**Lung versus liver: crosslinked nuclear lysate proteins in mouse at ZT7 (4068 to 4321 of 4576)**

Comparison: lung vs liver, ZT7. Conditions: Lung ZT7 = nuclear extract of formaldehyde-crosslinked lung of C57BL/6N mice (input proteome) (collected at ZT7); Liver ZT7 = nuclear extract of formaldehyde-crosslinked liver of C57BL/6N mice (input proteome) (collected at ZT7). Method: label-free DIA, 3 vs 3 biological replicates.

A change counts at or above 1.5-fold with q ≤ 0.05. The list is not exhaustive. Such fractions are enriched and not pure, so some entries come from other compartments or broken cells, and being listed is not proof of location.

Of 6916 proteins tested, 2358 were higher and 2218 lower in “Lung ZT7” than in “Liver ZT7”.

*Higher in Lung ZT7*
Selenoh (Selenoprotein H); 1.8x, 3/3 agree
Farp1 (FERM, ARHGEF and pleckstrin domain-containing protein 1); 1.8x, 3/3 agree
Afg3l2 (Mitochondrial inner membrane m-AAA protease component AFG3L2); 1.8x, 3/3 agree
Inpp1 (Inositol polyphosphate 1-phosphatase); 1.8x, 3/3 agree
Arpc3 (Actin-related protein 2/3 complex subunit 3); 1.8x, 3/3 agree
Apoa2 (Apolipoprotein A-II); 1.8x, 3/3 agree
Fam118b (Protein FAM118B); 1.8x, 3/3 agree
Asap1 (Arf-GAP with SH3 domain, ANK repeat and PH domain-containing protein 1); 1.8x, 3/3 agree
Mideas (Mitotic deacetylase associated SANT domain protein); 1.8x, 3/3 agree
Uros (Uroporphyrinogen-III synthase); 1.8x, 3/3 agree
Ubqln4 (Ubiquilin-4); 1.8x, 3/3 agree
Ndufb6 (NADH dehydrogenase [ubiquinone] 1 beta subcomplex subunit 6); 1.8x, 3/3 agree
Pir (Pirin); 1.8x, 3/3 agree
Spag9 (C-Jun-amino-terminal kinase-interacting protein 4); 1.8x, 3/3 agree
Oat (Ornithine aminotransferase, mitochondrial); 1.8x, 3/3 agree
Pitrm1 (Presequence protease, mitochondrial); 1.8x, 3/3 agree
Gmppb (Mannose-1-phosphate guanylyltransferase catalytic subunit beta); 1.8x, 3/3 agree
Azgp1 (Zinc-alpha-2-glycoprotein); 1.8x, 3/3 agree
Wipf2 (WAS/WASL-interacting protein family member 2); 1.8x, 3/3 agree
Cfap36 (Cilia- and flagella-associated protein 36); 1.8x, 3/3 agree
Vamp7 (Vesicle-associated membrane protein 7); 1.8x, 3/3 agree
Jak1 (Tyrosine-protein kinase JAK1); 1.8x, 3/3 agree
Ercc1 (DNA excision repair protein ERCC-1); 1.8x, 3/3 agree
Napg (Gamma-soluble NSF attachment protein); 1.8x, 3/3 agree
Plec (Plectin); 1.8x, 3/3 agree
Prmt1 (Protein arginine N-methyltransferase 1); 1.8x, 3/3 agree
Rab10 (Ras-related protein Rab-10); 1.8x, 3/3 agree
Ahr (Aryl hydrocarbon receptor); 1.8x, 3/3 agree
Nectin3 (Nectin-3); 1.8x, 3/3 agree
Vti1a (Vesicle transport through interaction with t-SNAREs homolog 1A); 1.8x, 3/3 agree
Snx17 (Sorting nexin-17); 1.8x, 3/3 agree
Wasl (Actin nucleation-promoting factor WASL); 1.8x, 3/3 agree
Ttc7b (Tetratricopeptide repeat protein 7B); 1.7x, 3/3 agree
Idh3g (Isocitrate dehydrogenase [NAD] subunit gamma 1, mitochondrial); 1.7x, 3/3 agree
Nsf (Vesicle-fusing ATPase); 1.7x, 3/3 agree
C6 (Complement component C6); 1.7x, 3/3 agree
Irf2bpl (Probable E3 ubiquitin-protein ligase IRF2BPL); 1.7x, 3/3 agree
Atp5f1a (ATP synthase F(1) complex subunit alpha, mitochondrial); 1.7x, 3/3 agree
Ubxn7 (UBX domain-containing protein 7); 1.7x, 3/3 agree
Mapkapk2 (MAP kinase-activated protein kinase 2); 1.7x, 3/3 agree
Fam107b (Protein FAM107B); 1.7x, 3/3 agree
Cpne3 (Copine-3); 1.7x, 3/3 agree
Golph3 (Golgi phosphoprotein 3); 1.7x, 3/3 agree
Nudt16l1 (Tudor-interacting repair regulator protein); 1.7x, 3/3 agree
Serping1 (Plasma protease C1 inhibitor); 1.7x, 3/3 agree
Cfap97 (Cilia- and flagella-associated protein 97); 1.7x, 2/2 agree
Alg1 (Chitobiosyldiphosphodolichol beta-mannosyltransferase); 1.7x, 3/3 agree
Tmem106b (Transmembrane protein 106B); 1.7x, 3/3 agree
Cfb (Complement factor B); 1.7x, 3/3 agree
Rbbp9 (Serine hydrolase RBBP9); 1.7x, 3/3 agree
Lrrfip1 (Leucine-rich repeat flightless-interacting protein 1); 1.7x, 3/3 agree
Creld2 (Protein disulfide isomerase Creld2); 1.7x, 3/3 agree
Pdcl3 (Phosducin-like protein 3); 1.7x, 3/3 agree
Sowahb (Ankyrin repeat domain-containing protein SOWAHB); 1.7x, 2/2 agree
Ndufa12 (NADH dehydrogenase [ubiquinone] 1 alpha subcomplex subunit 12); 1.7x, 3/3 agree
Ddah1 (N(G),N(G)-dimethylarginine dimethylaminohydrolase 1); 1.7x, 3/3 agree
Anpep (Aminopeptidase N); 1.7x, 3/3 agree
Ces2g (Carboxylic ester hydrolase); 1.7x, 3/3 agree
Atp5a1 (Isoform of Q03265, ATP synthase subunit alpha); 1.7x, 3/3 agree
Apip (Methylthioribulose-1-phosphate dehydratase); 1.7x, 3/3 agree
Nbeal2 (Neurobeachin-like protein 2); 1.7x, 3/3 agree
Tf (Serotransferrin); 1.7x, 3/3 agree
Ostf1 (Osteoclast-stimulating factor 1); 1.7x, 3/3 agree
Afg2a (ATPase family gene 2 protein homolog A); 1.7x, 3/3 agree
Ndufb3 (NADH dehydrogenase [ubiquinone] 1 beta subcomplex subunit 3); 1.7x, 3/3 agree
Slc25a12 (Electrogenic aspartate/glutamate antiporter SLC25A12, mitochondrial); 1.7x, 3/3 agree
Sil1 (Nucleotide exchange factor SIL1); 1.7x, 3/3 agree
Nif3l1 (NIF3-like protein 1); 1.7x, 3/3 agree
Poc5 (Centrosomal protein POC5); 1.7x, 3/3 agree
Kif3a (Kinesin-like protein KIF3A); 1.7x, 3/3 agree
Magi1 (Membrane-associated guanylate kinase, WW and PDZ domain-containing protein 1); 1.7x, 3/3 agree
Hmox2 (Heme oxygenase 2); 1.7x, 3/3 agree
Lrp1 (Prolow-density lipoprotein receptor-related protein 1); 1.7x, 3/3 agree
Micu1 (Calcium uptake protein 1, mitochondrial); 1.7x, 3/3 agree
Pfdn6 (Prefoldin subunit 6); 1.7x, 3/3 agree
Il6st (Interleukin-6 receptor subunit beta); 1.7x, 3/3 agree
Mug1 (Murinoglobulin-1); 1.7x, 3/3 agree
Rcc2 (Protein RCC2); 1.7x, 3/3 agree
Stk38 (Serine/threonine-protein kinase 38); 1.7x, 3/3 agree
Tubb4b (Tubulin beta-4B chain); 1.7x, 3/3 agree
Tmed2 (Transmembrane emp24 domain-containing protein 2); 1.7x, 3/3 agree
Exoc6b (Exocyst complex component 6B); 1.7x, 3/3 agree
Snx15 (Sorting nexin-15); 1.7x, 3/3 agree
Arpc2 (Actin-related protein 2/3 complex subunit 2); 1.7x, 3/3 agree
Eif4g3 (Eukaryotic translation initiation factor 4 gamma 3); 1.7x, 3/3 agree
Mrfap1 (MORF4 family-associated protein 1); 1.7x, 3/3 agree
Elmo2 (Engulfment and cell motility protein 2); 1.7x, 3/3 agree
Cetn2 (Centrin-2); 1.7x, 3/3 agree
Pip4k2b (Phosphatidylinositol 5-phosphate 4-kinase type-2 beta); 1.7x, 3/3 agree
Vps4a (Vacuolar protein sorting-associated protein 4A); 1.7x, 3/3 agree
Pdia6 (Protein disulfide-isomerase A6); 1.7x, 3/3 agree
Nfkb2 (Nuclear factor NF-kappa-B p100 subunit); 1.7x, 3/3 agree
H1-2 (Histone H1.2); 1.7x, 3/3 agree
Zeb2 (Zinc finger E-box-binding homeobox 2); 1.7x, 3/3 agree
Trappc3 (Trafficking protein particle complex subunit 3); 1.7x, 3/3 agree
Dock8 (Dedicator of cytokinesis protein 8); 1.7x, 3/3 agree
Stx4 (Syntaxin-4); 1.7x, 3/3 agree
Elob (Elongin-B); 1.7x, 3/3 agree
Snx13 (Sorting nexin-13); 1.7x, 3/3 agree
Trappc9 (Trafficking protein particle complex subunit 9); 1.7x, 3/3 agree
Cryzl1 (Quinone oxidoreductase-like protein 1); 1.7x, 3/3 agree
Myo7a (Unconventional myosin-VIIa); 1.7x, 3/3 agree
Vps26b (Vacuolar protein sorting-associated protein 26B); 1.7x, 3/3 agree
Hycc1 (Hyccin); 1.7x, 3/3 agree
Foxk1 (Forkhead box protein K1); 1.7x, 3/3 agree
Cep41 (Centrosomal protein of 41 kDa); 1.7x, 3/3 agree
Synj1 (Synaptojanin-1); 1.7x, 3/3 agree
Ncoa3 (Nuclear receptor coactivator 3); 1.7x, 3/3 agree
Irf9 (Interferon regulatory factor 9); 1.7x, 3/3 agree
Gnb5 (Guanine nucleotide-binding protein subunit beta-5); 1.7x, 2/2 agree
Trim47 (E3 ubiquitin-protein ligase TRIM47); 1.7x, 3/3 agree
Tmed7 (Transmembrane p24 trafficking protein 7); 1.7x, 3/3 agree
Cbx1 (Chromobox protein homolog 1); 1.7x, 3/3 agree
Dpm3 (Dolichol-phosphate mannosyltransferase subunit 3); 1.7x, 3/3 agree
Ctbp1 (C-terminal-binding protein 1); 1.7x, 3/3 agree
Ilkap (Integrin-linked kinase-associated serine/threonine phosphatase 2C); 1.7x, 3/3 agree
Ptges3 (Prostaglandin E synthase 3); 1.7x, 3/3 agree
Col1a1 (Collagen alpha-1(I) chain); 1.7x, 3/3 agree
Scrn3 (Secernin-3); 1.7x, 3/3 agree
Ctnnd1 (Catenin delta-1); 1.7x, 3/3 agree
Hmbs (Porphobilinogen deaminase); 1.7x, 3/3 agree
Cd5l (CD5 antigen-like); 1.7x, 3/3 agree
Palld (Palladin); 1.7x, 3/3 agree
Ppp2r5c (Serine/threonine-protein phosphatase 2A 56 kDa regulatory subunit gamma isoform); 1.7x, 3/3 agree
Trappc4 (Trafficking protein particle complex subunit 4); 1.7x, 3/3 agree
Apoo (MICOS complex subunit Mic26); 1.7x, 3/3 agree
F13b (Coagulation factor XIII B chain); 1.7x, 3/3 agree

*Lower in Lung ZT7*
Npm1 (Nucleophosmin); 1.7x, 3/3 agree
Rpp30 (Ribonuclease P protein subunit p30); 1.7x, 3/3 agree
Pcbp1 (Poly(rC)-binding protein 1); 1.7x, 3/3 agree
Hykk (Hydroxylysine kinase); 1.7x, 3/3 agree
Hspa1l (Heat shock 70 kDa protein 1-like); 1.7x, 3/3 agree
Trmt11 (tRNA (guanine(10)-N(2))-methyltransferase TRMT11); 1.7x, 3/3 agree
Upf1 (Regulator of nonsense transcripts 1); 1.7x, 3/3 agree
Mul1 (Mitochondrial ubiquitin ligase activator of NFKB 1); 1.7x, 3/3 agree
Stap2 (Signal-transducing adaptor protein 2); 1.7x, 3/3 agree
Cfhr4 (Complement factor H-related 4); 1.7x, 3/3 agree
Pmpca (Mitochondrial-processing peptidase subunit alpha); 1.7x, 3/3 agree
Adarb1 (Double-stranded RNA-specific editase 1); 1.7x, 3/3 agree
Eif4a1 (Eukaryotic initiation factor 4A-I); 1.7x, 3/3 agree
Larp7 (La-related protein 7); 1.7x, 3/3 agree
Zcchc24 (Zinc finger CCHC domain-containing protein 24); 1.7x, 2/2 agree
Ppwd1 (Peptidylprolyl isomerase domain and WD repeat-containing protein 1); 1.7x, 3/3 agree
Mrpl19 (Large ribosomal subunit protein bL19m); 1.7x, 3/3 agree
Mrps27 (Small ribosomal subunit protein mS27); 1.7x, 3/3 agree
Mtrex (Exosome RNA helicase MTR4); 1.7x, 3/3 agree
Dennd10 (DENN domain-containing protein 10); 1.7x, 3/3 agree
C2cd2l (Phospholipid transfer protein C2CD2L); 1.7x, 3/3 agree
Atxn1 (Ataxin-1); 1.7x, 3/3 agree
Gstk1 (Glutathione S-transferase kappa 1); 1.7x, 3/3 agree
Polb (DNA polymerase beta); 1.7x, 3/3 agree
Polr2a (DNA-directed RNA polymerase II subunit RPB1); 1.7x, 3/3 agree
Bud23 (18S rRNA (guanine-N(7))-methyltransferase); 1.7x, 3/3 agree
Armc6 (Armadillo repeat-containing protein 6); 1.7x, 3/3 agree
Mtus1 (Microtubule-associated tumor suppressor 1 homolog); 1.7x, 3/3 agree
Aimp1 (Aminoacyl tRNA synthase complex-interacting multifunctional protein 1); 1.7x, 3/3 agree
Supt6h (Transcription elongation factor SPT6); 1.7x, 3/3 agree
Ccnk (Cyclin-K); 1.7x, 3/3 agree
Mif (Macrophage migration inhibitory factor); 1.7x, 3/3 agree
Gstm4 (Glutathione S-transferase Mu 4); 1.7x, 3/3 agree
Gatd3 (Glutamine amidotransferase-like class 1 domain-containing protein 3, mitochondrial); 1.7x, 3/3 agree
Cobll1 (Cordon-bleu protein-like 1); 1.7x, 3/3 agree
Arcn1 (Coatomer subunit delta); 1.7x, 3/3 agree
Trim21 (E3 ubiquitin-protein ligase TRIM21); 1.7x, 3/3 agree
Magt1 (Dolichyl-diphosphooligosaccharide--protein glycosyltransferase subunit MAGT1); 1.7x, 3/3 agree
Myorg (Myogenesis-regulating glycosidase); 1.7x, 3/3 agree
Atm (Serine-protein kinase ATM); 1.7x, 3/3 agree
Herc4 (Probable E3 ubiquitin-protein ligase HERC4); 1.7x, 3/3 agree
Nploc4 (Nuclear protein localization protein 4 homolog); 1.7x, 3/3 agree
Emc6 (ER membrane protein complex subunit 6); 1.7x, 3/3 agree
Abhd11 (sn-1-specific diacylglycerol lipase ABHD11); 1.7x, 3/3 agree
Golgb1 (Golgi autoantigen, golgin subfamily b, macrogolgin 1); 1.7x, 3/3 agree
Cage1 (Cancer-associated gene 1 protein homolog); 1.7x, 3/3 agree
Mrps30 (Large ribosomal subunit protein mL65); 1.7x, 3/3 agree
Ifih1 (Interferon-induced helicase C domain-containing protein 1); 1.7x, 3/3 agree
Copb1 (Coatomer subunit beta); 1.7x, 3/3 agree
Hexim1 (Protein HEXIM1); 1.7x, 3/3 agree
Csnk2a1 (Casein kinase II subunit alpha); 1.7x, 3/3 agree
Naa15 (N-alpha-acetyltransferase 15, NatA auxiliary subunit); 1.7x, 3/3 agree
Scyl3 (Protein-associating with the carboxyl-terminal domain of ezrin); 1.7x, 3/3 agree
Sik3 (Serine/threonine-protein kinase SIK3); 1.7x, 3/3 agree
Cpsf4 (Cleavage and polyadenylation specificity factor subunit 4); 1.7x, 3/3 agree
Mrpl41 (Large ribosomal subunit protein mL41); 1.7x, 3/3 agree
Stat5b (Signal transducer and activator of transcription 5B); 1.7x, 3/3 agree
Mtg1 (Mitochondrial ribosome-associated GTPase 1); 1.7x, 3/3 agree
Elp3 (Elongator complex protein 3); 1.7x, 3/3 agree
Exosc5 (Exosome complex component RRP46); 1.7x, 3/3 agree
Cog4 (Conserved oligomeric Golgi complex subunit 4); 1.7x, 3/3 agree
Tubgcp4 (Gamma-tubulin complex component 4); 1.7x, 3/3 agree
Hspa9 (Stress-70 protein, mitochondrial); 1.7x, 3/3 agree
Mrpl46 (Large ribosomal subunit protein mL46); 1.7x, 3/3 agree
Med20 (Mediator of RNA polymerase II transcription subunit 20); 1.7x, 3/3 agree
Rbm15b (Putative RNA-binding protein 15B); 1.7x, 3/3 agree
Fam98b (Protein FAM98B); 1.7x, 3/3 agree
Hadha (Trifunctional enzyme subunit alpha, mitochondrial); 1.7x, 3/3 agree
Pam16 (Mitochondrial import inner membrane translocase subunit TIM16); 1.7x, 3/3 agree
Smpd4 (Sphingomyelin phosphodiesterase 4); 1.7x, 3/3 agree
Ncbp1 (Nuclear cap-binding protein subunit 1); 1.7x, 3/3 agree
Nelfa (Negative elongation factor A); 1.7x, 3/3 agree
Rnf113a2 (Ring finger protein 113A2); 1.7x, 3/3 agree
Pon1 (Serum paraoxonase/arylesterase 1); 1.7x, 3/3 agree
Tle5 (TLE family member 5); 1.7x, 3/3 agree
Fiz1 (Flt3-interacting zinc finger protein 1); 1.7x, 3/3 agree
Xpnpep3 (Xaa-Pro aminopeptidase 3); 1.7x, 3/3 agree
Dmac2l (ATP synthase subunit s, mitochondrial); 1.7x, 3/3 agree
Araf (Serine/threonine-protein kinase A-Raf); 1.7x, 3/3 agree
Ctu1 (Cytoplasmic tRNA 2-thiolation protein 1); 1.7x, 3/3 agree
Lsm12 (Protein LSM12); 1.7x, 3/3 agree
Xpo4 (Exportin-4); 1.7x, 3/3 agree
Bnip1 (Vesicle transport protein SEC20); 1.7x, 3/3 agree
Adnp (Activity-dependent neuroprotector homeobox protein); 1.7x, 3/3 agree
Wdr73 (Integrator complex assembly factor WDR73); 1.6x, 3/3 agree
Rfc4 (Replication factor C subunit 4); 1.6x, 3/3 agree
Prxl2b (Prostamide/prostaglandin F synthase); 1.6x, 3/3 agree
Nab1 (NGFI-A-binding protein 1); 1.6x, 3/3 agree
Gfm1 (Elongation factor G, mitochondrial); 1.6x, 3/3 agree
Trafd1 (TRAF-type zinc finger domain-containing protein 1); 1.6x, 3/3 agree
Heatr6 (HEAT repeat-containing protein 6); 1.6x, 3/3 agree
Atg5 (Autophagy protein 5); 1.6x, 3/3 agree
Brd4 (Bromodomain-containing protein 4); 1.6x, 3/3 agree
Smyd5 (Protein-lysine N-trimethyltransferase SMYD5); 1.6x, 3/3 agree
Ctsl (Procathepsin L); 1.6x, 3/3 agree
Mrpl37 (Large ribosomal subunit protein mL37); 1.6x, 3/3 agree
Gfer (FAD-linked sulfhydryl oxidase ALR); 1.6x, 3/3 agree
Mfn2 (Mitofusin-2); 1.6x, 3/3 agree
Nfix (Nuclear factor 1 X-type); 1.6x, 3/3 agree
Ptrh2 (Peptidyl-tRNA hydrolase 2, mitochondrial); 1.6x, 3/3 agree
Acat1 (Acetyl-CoA acetyltransferase, mitochondrial); 1.6x, 3/3 agree
Atn1 (Atrophin-1); 1.6x, 3/3 agree
Sgpp1 (Sphingosine-1-phosphate phosphatase 1); 1.6x, 3/3 agree
Ints3 (Integrator complex subunit 3); 1.6x, 3/3 agree
Tubgcp2 (Gamma-tubulin complex component 2); 1.6x, 3/3 agree
Dtnb (Dystrobrevin beta); 1.6x, 3/3 agree
Zranb2 (Zinc finger Ran-binding domain-containing protein 2); 1.6x, 3/3 agree
Elp1 (Elongator complex protein 1); 1.6x, 3/3 agree
Brd2 (Bromodomain-containing protein 2); 1.6x, 3/3 agree
Ppie (Peptidyl-prolyl cis-trans isomerase E); 1.6x, 3/3 agree
Dlst (Dihydrolipoyllysine-residue succinyltransferase component of 2-oxoglutarate dehydrogenase complex, mitochondrial); 1.6x, 3/3 agree
Adgb (Androglobin); 1.6x, 3/3 agree
Entpd5 (Ectonucleoside triphosphate diphosphohydrolase 5); 1.6x, 3/3 agree
Sf3b4 (Splicing factor 3B subunit 4); 1.6x, 3/3 agree
Mnat1 (CDK-activating kinase assembly factor MAT1); 1.6x, 3/3 agree
Dars2 (Aspartate--tRNA ligase, mitochondrial); 1.6x, 3/3 agree
Eny2 (Transcription and mRNA export factor ENY2); 1.6x, 3/3 agree
Rprd2 (Regulation of nuclear pre-mRNA domain-containing protein 2); 1.6x, 3/3 agree
Idi1 (Isopentenyl-diphosphate Delta-isomerase 1); 1.6x, 3/3 agree
Ppox (Protoporphyrinogen oxidase); 1.6x, 3/3 agree
Chd8 (Chromodomain-helicase-DNA-binding protein 8); 1.6x, 3/3 agree
Eci1 (Enoyl-CoA delta isomerase 1, mitochondrial); 1.6x, 3/3 agree
Eif3i (Eukaryotic translation initiation factor 3 subunit I); 1.6x, 3/3 agree
Ociad1 (OCIA domain-containing protein 1); 1.6x, 3/3 agree
Cstf3 (Cleavage stimulation factor subunit 3); 1.6x, 3/3 agree
Klc4 (Kinesin light chain 4); 1.6x, 3/3 agree
Dhx30 (ATP-dependent RNA helicase DHX30); 1.6x, 3/3 agree